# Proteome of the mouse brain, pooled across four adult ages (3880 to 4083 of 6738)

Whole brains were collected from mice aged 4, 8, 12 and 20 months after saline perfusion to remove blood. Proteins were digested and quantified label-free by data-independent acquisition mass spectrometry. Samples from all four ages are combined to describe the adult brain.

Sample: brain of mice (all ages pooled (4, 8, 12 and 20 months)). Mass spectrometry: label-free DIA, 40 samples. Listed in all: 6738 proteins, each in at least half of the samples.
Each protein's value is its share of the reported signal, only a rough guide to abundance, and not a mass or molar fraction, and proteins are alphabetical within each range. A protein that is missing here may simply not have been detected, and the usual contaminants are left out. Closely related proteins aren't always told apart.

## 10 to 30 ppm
Gene	Protein name
2410002F23Rik	RIKEN cDNA 2410002F23 gene
Abcg1	ATP-binding cassette sub-family G member 1
Ace	Angiotensin-converting enzyme
Acy3	N-acyl-aromatic-L-amino acid amidohydrolase (carboxylate-forming)
Ago1	Protein argonaute-1
Aldob	Fructose-bisphosphate aldolase B
Alg11	GDP-Man:Man(3)GlcNAc(2)-PP-Dol alpha-1,2-mannosyltransferase
Alkbh6	Probable RNA/DNA demethylase ALKBH6
Arhgef11	Rho guanine nucleotide exchange factor (GEF) 11
Arih2	E3 ubiquitin-protein ligase ARIH2
Arxes1/Arxes2	Adipocyte-related X-chromosome expressed sequence 1
Atg4b	Cysteine protease ATG4B
Atp2c1	Calcium-transporting ATPase type 2C member 1
C1ql3	Complement C1q-like protein 3
C1qtnf4	Complement C1q tumor necrosis factor-related protein 4
Ca7	Carbonic anhydrase 7
Camlg	Guided entry of tail-anchored proteins factor CAMLG
Cand2	Cullin-associated NEDD8-dissociated protein 2
Cc2d1a	Coiled-coil and C2 domain-containing protein 1A
Ccdc51	Mitochondrial potassium channel
Ccdc93	Coiled-coil domain-containing protein 93
Ccm2	Cerebral cavernous malformations protein 2 homolog
Ccz1	Vacuolar fusion protein CCZ1 homolog
Cd59a	CD59A glycoprotein
Cda	Cytidine deaminase
Cdc42se2	CDC42 small effector protein 2
Cds1	Phosphatidate cytidylyltransferase 1
Cfap20	Cilia- and flagella-associated protein 20
Cldn10	Claudin-10
Clstn3	Calsyntenin-3
Cmc1	COX assembly mitochondrial protein homolog
Cmip	C-Maf-inducing protein
Cnnm1	Metal transporter CNNM1
Cnot1	CCR4-NOT transcription complex subunit 1
Cnot2	CCR4-NOT transcription complex subunit 2
Commd2	COMM domain-containing protein 2
Commd4	COMM domain-containing protein 4
Commd5	COMM domain-containing protein 5
Commd6	COMM domain-containing protein 6
Cox7a1	Cytochrome c oxidase subunit 7A1, mitochondrial
Csmd1	CUB and sushi domain-containing protein 1
Ctsl	Procathepsin L
Cxadr	Coxsackievirus and adenovirus receptor homolog
D3Ertd751e	UPF0462 protein C4orf33 homolog
Dennd4b	DENN domain-containing protein 4B
Dgkd	Diacylglycerol kinase delta
Dhx30	ATP-dependent RNA helicase DHX30
Dnajb12	DnaJ homolog subfamily B member 12
Dock1	Dedicator of cytokinesis protein 1
Dpy19l1	Protein C-mannosyl-transferase DPY19L1
Dyrk1a	Dual specificity tyrosine-phosphorylation-regulated kinase 1A
Efl1	Elongation factor-like GTPase 1
Eif2b1	Translation initiation factor eIF2B subunit alpha
Eif5b	Eukaryotic translation initiation factor 5B
Enpp2	Autotaxin
Enpp5	Ectonucleotide pyrophosphatase/phosphodiesterase family member 5
Eny2	Transcription and mRNA export factor ENY2
Fam171a1	Family with sequence similarity 171, member A1
Fbxl15	F-box/LRR-repeat protein 15
Fbxo3	F-box only protein 3
Fgfr1op2	FGFR1 oncogene partner 2 homolog
Fgg	Fibrinogen gamma chain
Fibp	Acidic fibroblast growth factor intracellular-binding protein
Flrt2	Leucine-rich repeat transmembrane protein FLRT2
Fmn2	Formin-2
Gadd45gip1	Large ribosomal subunit protein mL64
Grik2	Glutamate receptor ionotropic, kainate 2
Grk6	G protein-coupled receptor kinase 6
H1f10	H1 histone family, member X
Hddc2	5'-deoxynucleotidase HDDC2
Hdgfl2	Hepatoma-derived growth factor-related protein 2
Herc4	Probable E3 ubiquitin-protein ligase HERC4
Hhatl	Protein-cysteine N-palmitoyltransferase HHAT-like protein
Hopx	Homeodomain-only protein
Hscb	Iron-sulfur cluster co-chaperone protein HscB
Hspa12b	Heat shock 70 kDa protein 12B
Hspa1l	Heat shock 70 kDa protein 1-like
Htra1	Serine protease HTRA1
Hypk	Huntingtin-interacting protein K
Ift22	Intraflagellar transport protein 22 homolog
Igf1r	Insulin-like growth factor 1 receptor
Iqgap1	Ras GTPase-activating-like protein IQGAP1
Kcnb1	Potassium voltage-gated channel subfamily B member 1
Kcnj3	G protein-activated inward rectifier potassium channel 1
Kctd8	BTB/POZ domain-containing protein KCTD8
Kdsr	3-ketodihydrosphingosine reductase
Khdrbs2	KH domain-containing, RNA-binding, signal transduction-associated protein 2
Klhl22	Kelch-like protein 22
Ksr2	Kinase suppressor of Ras 2
Lamc1	Laminin subunit gamma-1
Lbhd2	LBH domain-containing 2
Letmd1	LETM1 domain-containing protein 1
Lrrc73	Gm88 protein
Magi3	Membrane-associated guanylate kinase, WW and PDZ domain-containing protein 3
Map3k10	Mitogen-activated protein kinase kinase kinase 10
Mark4	MAP/microtubule affinity-regulating kinase 4
Mief1	Mitochondrial dynamics protein MID51
Mob1b/Mob1a	MOB kinase activator 1B
Mocs2	Molybdopterin synthase sulfur carrier subunit
Mprip	Myosin phosphatase Rho-interacting protein
Mrpl10	Large ribosomal subunit protein uL10m
Mrpl16	Large ribosomal subunit protein uL16m
Mrpl19	Large ribosomal subunit protein bL19m
Mrpl23	Large ribosomal subunit protein uL23m
Mrpl40	Large ribosomal subunit protein mL40
Mrpl49	Large ribosomal subunit protein mL49
Mrpl50	Large ribosomal subunit protein mL50
Mrps17	Small ribosomal subunit protein uS17m
Mrps26	Small ribosomal subunit protein mS26
Mrps31	Small ribosomal subunit protein mS31
Mrps7	Small ribosomal subunit protein uS7m
Mtatp6	ATP synthase F(0) complex subunit a
Myl6b	Myosin light chain 6B
Myl9	Myosin regulatory light polypeptide 9
Naa25	N-alpha-acetyltransferase 25, NatB auxiliary subunit
Naa50	N-alpha-acetyltransferase 50
Ncbp1	Nuclear cap-binding protein subunit 1
Ncoa7	Nuclear receptor coactivator 7
Ndufaf7	Protein arginine methyltransferase NDUFAF7, mitochondrial
Necap2	Adaptin ear-binding coat-associated protein 2
Ngly1	Peptide-N(4)-(N-acetyl-beta-glucosaminyl)asparagine amidase
Niban2	Protein Niban 2
Npepl1	Probable aminopeptidase NPEPL1
Nsmf	NMDA receptor synaptonuclear signaling and neuronal migration factor
Nt5c3a	Cytosolic 5'-nucleotidase 3A
Nup155	Nuclear pore complex protein Nup155
Nup35	Nucleoporin NUP35
Pacs2	Phosphofurin acidic cluster sorting protein 2
Pak5	Serine/threonine-protein kinase PAK 5
Pcdhac2	Protocadherin alpha C2
Pds5b	Sister chromatid cohesion protein PDS5 homolog B
Pdzd8	PDZ domain-containing protein 8
Pex11b	Peroxisomal membrane protein 11B
Pip4p2	Type 2 phosphatidylinositol 4,5-bisphosphate 4-phosphatase
Plcb3	1-phosphatidylinositol 4,5-bisphosphate phosphodiesterase beta-3
Plgrkt	Plasminogen receptor (KT)
Plpp6	Polyisoprenoid diphosphate/phosphate phosphohydrolase PLPP6
Plrg1	Pleiotropic regulator 1
Plxnd1	Plexin-D1
Polr2b	DNA-directed RNA polymerase II subunit RPB2
Prpf4	U4/U6 small nuclear ribonucleoprotein Prp4
Prr7	Proline-rich protein 7
Ptdss1	Phosphatidylserine synthase 1
Ptpn1	Tyrosine-protein phosphatase non-receptor type 1
Ptpre	Receptor-type tyrosine-protein phosphatase epsilon
Ptprm	Receptor-type tyrosine-protein phosphatase mu
Pzp	Pregnancy zone protein
Q8WUR0	Protein C19orf12 homolog
Rad21	Double-strand-break repair protein rad21 homolog
Ranbp9	Ran-binding protein 9
Rars2	Probable arginine--tRNA ligase, mitochondrial
Rpa2	Replication protein A 32 kDa subunit
Rpe	Ribulose-phosphate 3-epimerase
Rufy1	RUN and FYVE domain-containing protein 1
Sema4d	Semaphorin-4D
Sigmar1	Sigma non-opioid intracellular receptor 1
Sirt3	NAD-dependent protein deacetylase sirtuin-3
Skic3	Superkiller complex protein 3
Smarce1	SWI/SNF-related matrix-associated actin-dependent regulator of chromatin subfamily E member 1
Smc3	Structural maintenance of chromosomes protein 3
Snap23	Synaptosomal-associated protein 23
Spast	Spastin
Sphkap	A-kinase anchor protein SPHKAP
Spryd7	SPRY domain-containing protein 7
Srprb	Signal recognition particle receptor subunit beta
Ssr3	Translocon-associated protein subunit gamma
Stam2	Signal transducing adapter molecule 2
Stk11	Serine/threonine-protein kinase STK11
Supt16h	FACT complex subunit SPT16
Syt17	Synaptotagmin-17
Taok2	Serine/threonine-protein kinase TAO2
Tbc1d5	TBC1 domain family member 5
Tbl2	Transducin beta-like protein 2
Tesc	Calcineurin B homologous protein 3
Tgfbrap1	Transforming growth factor-beta receptor-associated protein 1
Thumpd3	tRNA (guanine(6)-N(2))-methyltransferase THUMP3
Tmem94	Transmembrane protein 94
Tpbg	Trophoblast glycoprotein
Tph2	Tryptophan 5-hydroxylase 2
Tpmt	Thiopurine S-methyltransferase
Tprkb	EKC/KEOPS complex subunit Tprkb
Tsc22d4	TSC22 domain family protein 4
Ttc38	Tetratricopeptide repeat protein 38
Ube2h	Ubiquitin-conjugating enzyme E2 H
Ubl7	Ubiquitin-like protein 7
Ubp1	Upstream-binding protein 1
Ubr3	E3 ubiquitin-protein ligase UBR3
Uck1	Uridine-cytidine kinase 1
Ufl1	E3 UFM1-protein ligase 1
Ugt8	2-hydroxyacylsphingosine 1-beta-galactosyltransferase
Upf2	Regulator of nonsense transcripts 2
Usp4	Ubiquitin carboxyl-terminal hydrolase 4
Vamp4	Vesicle-associated membrane protein 4
Vamp7	Vesicle-associated membrane protein 7
Wdr11	WD repeat-containing protein 11
Wdr26	WD repeat-containing protein 26
Wdr5	WD repeat-containing protein 5
Wdr91	WD repeat-containing protein 91
Wrnip1	ATPase WRNIP1
Xrn2	5'-3' exoribonuclease 2
Yars2	Tyrosine--tRNA ligase, mitochondrial
Yjefn3	YjeF N-terminal domain-containing protein 3
Zc3h4	Zinc finger CCCH domain-containing protein 4
Zyg11b	Protein zyg-11 homolog B